Title: LIN7A (Protein lin-7 homolog A), Homo sapiens

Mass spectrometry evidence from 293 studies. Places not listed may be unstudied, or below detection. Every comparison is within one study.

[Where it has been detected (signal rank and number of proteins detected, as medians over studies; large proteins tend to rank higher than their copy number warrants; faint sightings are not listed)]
- iPSC-derived dopaminergic neurons  no. 550 of 8800 (1 study)
- induced hepatocytes  no. 580 of 5900 (1 study)
- hippocampal graft (Homo sapiens with Mus musculus)  no. 680 of 7600 (1 study)
- cardiac organoids  no. 690 of 6600 (1 study)
- hESC-derived organoids  no. 760 of 7200 (1 study)
- Purkinje cells  no. 530 of 3400 (1 study)
- stem cell-derived islets  no. 740 of 4700 (1 study)
- retina  no. 700 of 4100 (2 studies, 650 to 750)
- temporal cortex  no. 760 of 4800 (2 studies, 710 to 820)
- middle temporal gyrus  no. 720 of 3200 (1 study)
- hippocampus  no. 820 of 4200 (3 studies, 690 to 2200)
- sensorimotor cortex  no. 760 of 3200 (1 study)
- cerebellum  no. 820 of 3500 (4 studies, 520 to 930)
- occipital cortex  no. 870 of 3800 (1 study)
- pluripotent stem cell-derived neurons  no. 910 of 4100 (1 study)
- pheochromocytoma cells  no. 870 of 3600 (1 study)
- kidney tubules  no. 1000 of 5000 (1 study)
- brain  no. 1000 of 4700 (5 studies, 600 to 2100)
- frontal cortex  no. 960 of 3900 (4 studies, 640 to 1700)
- cerebral cortex  no. 1200 of 5500 (5 studies, 720 to 1800)
- iPSC-derived midbrain dopaminergic neurons  no. 1300 of 6800 (2 studies, 970 to 1600)
- cerebellar cortex  no. 610 of 1500 (1 study)
- prefrontal cortex  no. 1100 of 5000 (2 studies, 820 to 1500)
- entorhinal cortex  no. 1100 of 4800 (1 study)
- substantia nigra  no. 1200 of 5000 (2 studies, 620 to 1800)
- hepatocyte-like cells  no. 960 of 3300 (1 study)
- premotor cortex  no. 1000 of 3700 (1 study)
- head and neck squamous cell carcinoma tumor  no. 1600 of 9200 (1 study)
- parietal cortex  no. 1000 of 3700 (1 study)
- temporal lobe  no. 1100 of 3800 (1 study)
- neural retina  no. 500 of 810 (1 study)
- perirhinal cortex  no. 1200 of 4900 (1 study)
- Huh1 cells  no. 1400 of 5900 (2 studies, 1100 to 1700)
- cultured adipocytes  no. 1500 of 6000 (1 study)
- iPSC-derived cardiomyocytes  no. 1800 of 8500 (2 studies, 1000 to 2600)
- white matter  no. 990 of 2600 (3 studies, 950 to 1500)
- sperm  no. 1300 of 4500 (4 studies, 1100 to 2800)
- pancreas  no. 1500 of 5400 (4 studies, 870 to 2900)
- BE(2)-C cells  no. 1800 of 7400 (1 study)
- iPSC-derived retinal pigment epithelium  no. 1800 of 7600 (1 study)
- A549-ACE2 cells (Homo sapiens with Severe acute respiratory syndrome-related coronavirus)  no. 1600 of 5700 (1 study)
- induced neurons  no. 1600 of 5900 (5 studies, 490 to 2800)
- diffuse intrinsic pontine glioma cells  no. 1100 of 2600 (1 study)
- Merkel cell carcinoma xenograft tumor (Homo sapiens with Mus musculus)  no. 2200 of 11000 (1 study)
- medulla oblongata  no. 1200 of 2900 (1 study)
- thoracic aorta  no. 1900 of 6800 (1 study)
- 22Rv1 cells  no. 1800 of 5200 (3 studies, 1600 to 2400)
- MCF10A cells  no. 2200 of 7400 (3 studies, 1800 to 3900)
- Huh7 cells  no. 2200 of 7400 (9 studies, middle half 1600 to 4100)
- hepatic progenitor cells  no. 1500 of 3400 (1 study)
- CA1 region of hippocampus  no. 1900 of 5300 (1 study)
- dentate gyrus  no. 1800 of 4900 (1 study)
- ACH-3P cells  no. 1400 of 2600 (1 study)
- HMy2.C1R cells  no. 2400 of 7700 (1 study)
- iPS cells  no. 2300 of 7100 (2 studies)
- T-REx-293 cells  no. 2600 of 8900 (1 study)
- PNT1A cells  no. 2000 of 5300 (1 study)
- olfactory bulb  no. 1500 of 3000 (2 studies, 740 to 2300)
- VL-17A cells  no. 2200 of 6100 (1 study)
- HEK293T cells  no. 2300 of 7100 (17 studies, middle half 1700 to 4000)
- iPSC-derived neurons  no. 2300 of 6900 (5 studies, 2100 to 4000)
- aortic smooth muscle cells  no. 2100 of 5300 (1 study)
- iPSC-derived cortical neurons  no. 2100 of 5500 (2 studies, 2000 to 2200)
- subcutaneous adipose tissue  no. 2000 of 4800 (2 studies, 720 to 3300)
- HAP1 cells  no. 2500 of 7100 (8 studies, middle half 2200 to 3100)
- kidney  no. 2400 of 6400 (1 study)
- spleen  no. 1700 of 3200 (1 study)
- Huh7 cells (Homo sapiens with SARS coronavirus)  no. 2400 of 6500 (1 study)
- endometrium  no. 1900 of 4000 (1 study)
- iris  no. 1600 of 2800 (1 study)
- medulloblastoma  no. 2800 of 8200 (1 study)
- Jurkat cells  no. 2800 of 8400 (3 studies, 1700 to 2800)
- medulloblastoma tumor  no. 2800 of 8300 (1 study)
- HEK293 cells  no. 2600 of 7100 (16 studies, middle half 1400 to 3700)
- thyroid  no. 1500 of 2200 (1 study)
- BJ-5ta cells  no. 2500 of 6400 (1 study)
- A549-ACE2 cells (Homo sapiens with Severe acute respiratory syndrome coronavirus 2)  no. 2400 of 6000 (2 studies, 1600 to 3300)
- differentiated neural progenitor cells  no. 2400 of 5900 (1 study)
- A549-ACE2 cells  no. 2500 of 6000 (2 studies, 1700 to 3300)
- neural progenitor cells  no. 2800 of 7500 (2 studies, 1200 to 4400)
- dorsolateral prefrontal cortex  no. 1700 of 2800 (1 study)
- brainstem organoids  no. 1800 of 3000 (1 study)
- iPSC-derived astrocytes  no. 2700 of 6800 (3 studies, 2700 to 3600)
- cerebral organoids  no. 2700 of 6500 (6 studies, 1600 to 3000)
- mesenchymal stem cells  no. 2900 of 7500 (1 study)
- A549 cells  no. 2900 of 7600 (10 studies, middle half 1700 to 3400)
- lymphoma cell lines  no. 3200 of 9100 (1 study)
- brain organoids (Homo sapiens with Oropouche virus)  no. 2400 of 5200 (1 study)
- prostate  no. 1700 of 2500 (1 study)
- IMR-32 cells  no. 1900 of 3200 (1 study)
- cortical organoids  no. 2500 of 5400 (2 studies, 2400 to 2600)
- Huh-7 Lunet cells  no. 1800 of 2700 (1 study)
- SH-SY5Y cells  no. 3300 of 9000 (4 studies, 2000 to 4800)
- placenta  no. 1800 of 2500 (1 study)
- liver  no. 2500 of 5300 (8 studies, middle half 2000 to 3000)
- hepatocyte spheroids  no. 2000 of 3100 (2 studies, 1700 to 2200)
- Huh7 cells (Homo sapiens with Severe acute respiratory syndrome coronavirus 2)  no. 3100 of 7600 (1 study)
- telencephalic organoids  no. 2700 of 5900 (1 study)
- skeletal muscle  no. 2400 of 4400 (2 studies, 2200 to 2600)
- HepG2 cells  no. 3300 of 7800 (11 studies, middle half 2200 to 3900)
- iPSC-derived midbrain progenitor cells  no. 3000 of 6700 (1 study)
- retinal pigment epithelium  no. 3100 of 7100 (1 study)
- coronary artery smooth muscle cells  no. 2300 of 3800 (1 study)
- A549 cells (Homo sapiens with Influenza A virus)  no. 3600 of 8800 (2 studies, 3300 to 3900)
- OE19 cells  no. 2200 of 3200 (1 study)
- embryonic stem cells  no. 3500 of 8100 (4 studies, 1500 to 5900)
- cholangiocytes  no. 3300 of 7500 (1 study)
- breast  no. 3300 of 7300 (1 study)
- LNCaP cells  no. 3100 of 6100 (4 studies, 1900 to 4300)
- adrenal gland  no. 2900 of 5600 (2 studies, 1900 to 4000)
- right atrium  no. 2900 of 5200 (1 study)
- D283 Med cells  no. 3900 of 9600 (1 study)
- iPSC-derived neural cells  no. 3700 of 8300 (1 study)
- NCI-H660 cells  no. 4000 of 9500 (1 study)
- liver spheroids  no. 3100 of 5900 (1 study)
- glioblastoma  no. 3700 of 8300 (2 studies, 1800 to 5600)
- Hep3B2.1-7 cells  no. 3300 of 6600 (1 study)
- midbrain organoids  no. 2700 of 4400 (2 studies, 1300 to 4100)
- high-grade glioma  no. 2800 of 4600 (1 study)
- IMR-90 cells  no. 3600 of 7500 (1 study)
- Hs 578T cells  no. 3100 of 5500 (1 study)
- monocyte-derived macrophages  no. 3300 of 5800 (1 study)
- Ewing sarcoma xenograft tumors (Homo sapiens with Mus musculus)  no. 3200 of 5600 (1 study)
- KCNR cells  no. 4100 of 8700 (1 study)
- MCF-7 cells  no. 3700 of 6900 (8 studies, middle half 2300 to 4100)
- KBM-7 cells  no. 3900 of 7500 (1 study)
- iPSC-derived neuronal cells  no. 3900 of 7600 (1 study)
- MAST109 cells  no. 4200 of 8700 (1 study)
- kidney cortex  no. 3600 of 6200 (1 study)
- choroid plexus organoids  no. 3600 of 6300 (1 study)
- 293T cells  no. 4000 of 7600 (1 study)
- renal proximal tubular epithelial cells (Homo sapiens with BK polyomavirus)  no. 4000 of 7500 (1 study)
- skin  no. 3400 of 5400 (1 study)
- THP-1 macrophages (Homo sapiens with Vaccinia virus)  no. 3900 of 7200 (1 study)
- prostate cancer cells  no. 4300 of 8400 (2 studies, 2700 to 5800)
- SD-1 cells  no. 3500 of 5700 (1 study)
- induced pluripotent stem cells  no. 4200 of 7900 (11 studies, middle half 1600 to 5100)
- 293T cells (Homo sapiens with Severe acute respiratory syndrome coronavirus 2)  no. 4100 of 7600 (1 study)
- renal proximal tubular epithelial cells  no. 4100 of 7500 (1 study)
- THP-1 macrophages  no. 4000 of 7100 (1 study)
- THP-1 cells  no. 3800 of 6400 (3 studies, 2700 to 4300)
- K562 cells  no. 4300 of 7700 (2 studies, 3300 to 5200)
- MFM223 and MDA-MB-231 cells  no. 4100 of 6900 (1 study)
- neural stem cells  no. 4500 of 8400 (2 studies, 3200 to 5800)
- Mast97 cells  no. 4700 of 8700 (1 study)
- mesangial cells  no. 4200 of 6800 (1 study)
- SKM-1 cells  no. 3900 of 6000 (1 study)
- astrocytes (Homo sapiens with Human immunodeficiency virus 1 with Severe acute respiratory syndrome coronavirus 2)  no. 3800 of 5600 (1 study)
- pelvis  no. 3800 of 5400 (1 study)
- urothelial cells  no. 4400 of 7500 (1 study)
- astrocytes  no. 3900 of 5600 (1 study)
- urothelial cells (Homo sapiens with BK polyomavirus)  no. 4500 of 7500 (1 study)
- HFFF2 cells  no. 4200 of 6700 (1 study)
- kidney tubulointerstitium  no. 4300 of 6800 (1 study)
- pericytes (Homo sapiens with Severe acute respiratory syndrome coronavirus 2)  no. 4200 of 6500 (1 study)
- NB4 cells  no. 4100 of 6000 (1 study)
- pericytes (Homo sapiens with Human immunodeficiency virus 1 with Severe acute respiratory syndrome coronavirus 2)  no. 4200 of 6500 (1 study)
- LNCaP AI cells  no. 4300 of 6700 (1 study)
- Flp-In T-REx 293 cells  no. 4800 of 8300 (1 study)
- valve interstitial cells  no. 4600 of 7600 (1 study)
- PLB-985 cells  no. 4100 of 5900 (1 study)
- mobilized peripheral blood CD34+ cells  no. 5000 of 8300 (1 study)
- iPSC-derived cardiac cells  no. 4600 of 6800 (1 study)
- VCaP cells  no. 4800 of 7100 (1 study)
- DAOY cells  no. 4800 of 7000 (1 study)
- HEK293 Flp-In cells  no. 5400 of 8400 (1 study)
- leukemic stem/progenitor cells  no. 5300 of 7800 (1 study)
- 1321N1 cells  no. 6900 of 11000 (1 study)

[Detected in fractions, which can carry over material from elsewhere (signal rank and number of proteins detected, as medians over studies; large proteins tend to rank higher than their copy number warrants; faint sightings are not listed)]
- NLF cells, plasma membrane  no. 240 of 4300 (1 study)
- NBL-S cells, plasma membrane  no. 350 of 4800 (1 study)
- IMR-5 cells, plasma membrane  no. 340 of 4500 (1 study)
- Kelly cells, plasma membrane  no. 400 of 3400 (1 study)
- NGP cells, plasma membrane  no. 580 of 5500 (1 study)
- SK-N-BE(2)-C cells, plasma membrane  no. 600 of 4900 (1 study)
- NB-EBC1 cells, plasma membrane  no. 620 of 5000 (1 study)
- neuroblastoma xenograft, plasma membrane  no. 600 of 4300 (1 study)
- frontal cortex, sarkosyl-insoluble fraction  no. 440 of 2100 (1 study)
- SH-SY5Y cells, plasma membrane  no. 670 of 4600 (1 study)
- Expi293F cells, extracellular vesicles  no. 600 of 2900 (1 study)
- LNCaP cells, extracellular vesicles  no. 710 of 3800 (1 study)
- PC-3 cells, extracellular vesicles  no. 700 of 3600 (1 study)
- retina, RIPA buffer extract  no. 910 of 4600 (1 study)
- SK-N-AS cells, plasma membrane  no. 1100 of 4400 (1 study)
- angular gyrus, sarkosyl-insoluble fraction  no. 1400 of 7500 (1 study)
- retinal pigment epithelium, mitochondria-enriched fraction  no. 1100 of 4100 (1 study)
- A549 cells, early endosomes (Homo sapiens with Influenza A virus)  no. 1800 of 7400 (1 study)
- LAPC-4 cells, extracellular vesicles  no. 1600 of 5600 (1 study)
- HEK293T cells, microsomes  no. 1800 of 6400 (1 study)
- A549 cells, late endosomes (Homo sapiens with Influenza A virus)  no. 2000 of 7200 (1 study)

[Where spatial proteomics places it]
- plasma membrane  SGBS adipocytes, SGBS preadipocytes, iNeurons
- mitochondrial matrix (UniProt gives cell membrane and basolateral cell membrane)  U251 cells
- actin cytoskeleton (UniProt gives cell membrane and basolateral cell membrane)  HEK293 cells

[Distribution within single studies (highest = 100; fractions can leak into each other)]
- bone cancer cell lines 100, prostate cancer cell lines 97, endometrium cancer cell lines 63, liver cancer cell lines 60, down to pleura cancer cell lines 29
- MCF7 cells 100, LCC2 cells 86, HCC1187 cells 35, HCC70 cells 29, down to HCC1569 cells 23
- MCF7 cells 100, CAL-51 cells 88, HCC1419 cells 52, HCC1143 cells 20, down to SUM149PT cells 14
- HCC1599 cells 100, MDA-MB-453 cells 94, SUM185PE cells 73, BT-549 cells 58, down to HCC1937 cells 40
- CAL-33 cells 100, HEK293T cells 97, SK-N-AS cells 53, Jurkat cells 28
- adipocytes 100, white adipose tissue 93, stromal vascular fraction 24
- HuH-1 cells 100, Huh7 cells 100, SNU-182 cells 94, Hep3B cells 94, down to PLC/PRF/5 cells 34
- HuH-1 cells 100, Huh7 cells 99, Hep3B cells 93, SNU-182 cells 93, down to PLC/PRF/5 cells 34

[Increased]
- human 22Rv1 prostate cancer cells vs human RWPE-1 benign prostate epithelial cells | 22Rv1 prostate cancer cells vs benign RWPE-1 cells, both in MEM | quantified only in 22Rv1 (n=3)
- human cerebral organoids derived from stem cells | day 70 vs day 0 of differentiation | 1.5x (n=4)
- human cerebral organoids derived from stem cells | day 120 vs day 0 of differentiation | 1.4x (n=4)
- 10-week cortical organoids differentiated from human induced pluripotent stem cells vs human induced pluripotent stem cells (UCLiOO017-A-1 line) | cortical organoids (IDMA medium) vs undifferentiated iPSCs | 2.9x (n=3)
- 10-week cortical organoids differentiated from human induced pluripotent stem cells vs human induced pluripotent stem cells (UCLiOO017-A-1 line) | cortical organoids (BrainPhys medium) vs undifferentiated iPSCs | 3.4x (n=3)
- human neural stem cells differentiated in culture for 14 days vs human neural stem cells in culture | 14 days of differentiation (PBS) vs undifferentiated | 3.7x (n=3)
- human neocortex-derived neuroepithelial stem cell cultures | 30 days of differentiation vs undifferentiated stem cells | 2.9x (n=3)
- human neocortex-derived neuroepithelial stem cell cultures | 60 days of differentiation vs undifferentiated stem cells | 3.5x (n=3)
- human neocortex-derived neuroepithelial stem cell cultures | 90 days of differentiation vs undifferentiated stem cells | 3.4x (n=3)
- embryoid bodies differentiated from human hi12 iPSCs vs human hi12 induced pluripotent stem cells | embryoid bodies vs iPSCs | 1.5x (n=3)
- human HEK293 Flp-In T-REx cells | ATP5MG-tFT expression vs no fusion protein | quantified only in ATP5MG-tFT (n=4)
- human HEK293T cells | cPDS vs untreated | 1.6x (n=5)
- human IMR-32 neuroblastoma cells stably transduced with shRNA lentivirus | PHLDA1 silencing vs control shRNA | 1.7x (n=5)
- human hiPSC-derived Ngn2-induced neurons vs human hiPSCs | Ngn2-induced neurons (18 days) vs hiPSCs | 2.6x (n=2)
- human iPSC-derived NGN2-induced glutamatergic neurons | differentiation time point 10 vs time point 1 | 2.8x (n=2)
- H9 human embryonic stem cells differentiating into induced neurons by NGN2 induction | day 1 vs day 0 of neuronal differentiation | 1.4x (n=2)
- H9 human embryonic stem cells differentiating into induced neurons by NGN2 induction | day 2 vs day 0 of neuronal differentiation | 2.3x (n=2)
- H9 human embryonic stem cells differentiating into induced neurons by NGN2 induction | day 4 vs day 0 of neuronal differentiation | 2.5x (n=2)
- H9 human embryonic stem cells differentiating into induced neurons by NGN2 induction | day 6 vs day 0 of neuronal differentiation | 2.5x (n=2); this study has 3 more such comparisons
- human iPSC-derived NGN2-induced glial-free excitatory neurons (igNeurons) differentiated from iPSCs | 9 days of differentiation vs undifferentiated iPSCs | 13x (n=3)
- human iPSC-derived NGN2-induced glial-free excitatory neurons (igNeurons) differentiated from iPSCs | day 40 neurons vs undifferentiated iPSCs | 19x (n=3)
- human iPSC-derived cells carrying doxycycline-inducible NGN2, cultured feeder-free | day 7 of neuronal induction vs undifferentiated iPSCs | 4.9x (n=3)
- human iPSC-derived cells carrying doxycycline-inducible NGN2, cultured feeder-free | day 14 of neuronal induction vs undifferentiated iPSCs | 4.3x (n=3)
- human induced pluripotent stem cells 201B7 vs human dermal fibroblasts HDF1388 in culture | iPSC 201B7 vs parental dermal fibroblasts | 1.8x (n=3)
- human KOLF2.1J iPSCs differentiated into neurons in culture | day 3 of neuronal differentiation vs undifferentiated iPSCs | 2.3x (n=5)
- human NGN3-inducible iPSC-derived neurons (NGN3m line) differentiated in culture | day 1 vs day 0 of doxycycline-induced NGN3 differentiation | 1.6x (n=3)
- human NGN3-inducible iPSC-derived neurons (NGN3m line) differentiated in culture | day 3 vs day 0 of doxycycline-induced NGN3 differentiation | 2.2x (n=3)
- human NGN3-inducible iPSC-derived neurons (NGN3m line) differentiated in culture | day 5 vs day 0 of doxycycline-induced NGN3 differentiation | 2.6x (n=3)
- human iPSC-derived (KOLF2.1J) neurons differentiated for 21 days | HSV-1 (MOI 0.1, 5 days) vs mock infection | 1.5x (n=3)
- human Ff-I01 iPSCs differentiated into hepatocyte-like cells in 2D culture | day 13 of differentiation vs day 0 iPSCs | 1.7x (n=3)
- human Ff-I01 iPSCs differentiated into hepatocyte-like cells in 2D culture | day 17 of differentiation vs day 0 iPSCs | 3.4x (n=2)
- human Ff-I01 iPSCs differentiated into hepatocyte-like cells in 2D culture | day 21 of differentiation vs day 0 iPSCs | 2.5x (n=3)
- human LNCaP prostate cancer cells vs human RWPE-1 benign prostate epithelial cells | LNCaP prostate cancer cells vs benign RWPE-1 cells, both in MEM | quantified only in LNCaP (n=3)
- human LUHMES cells differentiated towards neurons in culture | day 15 of differentiation vs day 0, wild type | 7.7x (n=3)
- early-stage non-small cell lung cancer tumours | large cell neuroendocrine carcinoma vs adenocarcinoma | 1.5x (n=10)
- human MCF7 breast cancer cells | long-term estrogen-deprived (LTED) cells in their own estrogen-free medium vs parental cells in normal medium | 1.8x (n=3)
- pancreatic cells differentiated in vitro from human embryonic stem cell line HUES8 | day 59 duct-like organoids vs day 13 pancreatic progenitors | 2x (n=3)
- human PC-3 prostate cancer cells | long-term zinc treatment vs untreated | 1.6x (n=3)
- human ReNcell neural stem cells differentiated into neurons | day 18 vs day 0 of neuronal induction, 2D culture | 1.4x (n=2)
- in vitro differentiated human SGBS adipocytes | 10 µM TBBPA vs DMSO (8 days) | 1.7x (n=4)
- PMA-differentiated human THP-1 macrophages | MVA infection with cytosine arabinoside (12 h) vs mock-infected (12 h) | 1.3x (n=2)

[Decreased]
- brain microvessels isolated from post-mortem human cortex | development group (neonates and infants) vs children and adults | 4x (n=10)
- embryoid bodies differentiated from human H9 embryonic stem cells vs human H9 embryonic stem cells | embryoid body differentiation vs undifferentiated stem cells | 1.5x (n=3)
- embryoid bodies differentiated from human HS980 embryonic stem cells vs human HS980 embryonic stem cells | embryoid body differentiation vs undifferentiated stem cells | 1.3x (n=3)
- human HEK293 cells | COX6B1 knockout vs wild type | 1.7x (n=3)
- human Huh7 hepatoma cells | MERS-CoV infection (24 h) vs mock | 1.3x (n=3)
- human induced pluripotent stem cells differentiated into keratinocytes in culture | day 17 of differentiation vs day 0 | 2.4x (n=5)
- lysosomes isolated by Lyso-IP from human K562 CRISPRi cells (total lysosomal extract) | ATP6V1E1 knockdown vs non-targeting control | 3.5x (n=3)
- human MCF7 breast cancer cells | tamoxifen-resistant (TAMR) vs parental, both serum-starved and unstimulated | 2.9x (n=3)
- human MCF7 breast cancer cells | tamoxifen-resistant (TAMR) cells with 4-hydroxytamoxifen vs parental cells in normal medium | 2.5x (n=3)
- human NCI-H510 small cell lung cancer cells with doxycycline-inducible ONECUT2 | ONECUT2 induction with doxycycline vs uninduced | 1.7x (n=4)
- human induced pluripotent stem cell-derived retinal pigment epithelium monolayers | 12 h after enzymatic dissociation vs undissociated monolayer | 1.6x (n=3)
- human induced pluripotent stem cell-derived retinal pigment epithelium monolayers | 48 h after enzymatic dissociation vs undissociated monolayer | 2.2x (n=3)
- in vitro differentiated human SGBS adipocytes | rosiglitazone vs DMSO (4 days) | 1.7x (n=4)
- in vitro differentiated human SGBS adipocytes | rosiglitazone vs DMSO (8 days) | 1.7x (n=3)
- in vitro differentiated human SGBS adipocytes | 10 µM TCBPS vs DMSO (8 days) | 1.5x (n=4)

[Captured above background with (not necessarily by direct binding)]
- Sec61b pull-downs from human HEK293 cells | wild-type Sec61b pull-down vs control pull-down | 9.3x (n=2)
- Sec61b pull-downs from human HEK293 cells | wild-type Sec61b pull-down with ER stress-inducing drug vs control pull-down | 3.1x (n=2)
- BirA*-FLAG bait BioID streptavidin pull-downs from human Flp-In T-REx 293 cells | Kir2.1 wild-type BioID vs transmembrane control BioID | quantified only in Kir2.1 WT (n=3)

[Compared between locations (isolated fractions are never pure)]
- Homo sapiens | primary adipocytes vs stromal vascular fraction | 4.1x higher (n=7)
- cortical brain tissue of healthy adult humans | isolated cerebral vessels vs bulk cortical tissue | 1.9x lower (n=4)
- Homo sapiens | HepG2 cells vs PH5CH hepatocytes | 1.7x lower (n=3)
- Homo sapiens | PC3 vs 22RV1 cells, both vehicle controls in full medium | quantified only in 22RV1 control (n=2)
- Homo sapiens | whole adipose tissue vs stromal vascular fraction | 4x higher (n=7)

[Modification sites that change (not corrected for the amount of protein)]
- K49 acetylation (O14910): human HAP1 cells | HDAC3 knockout with catalytically inactive HDAC3 vs wild type | 1.6x lower (n=3)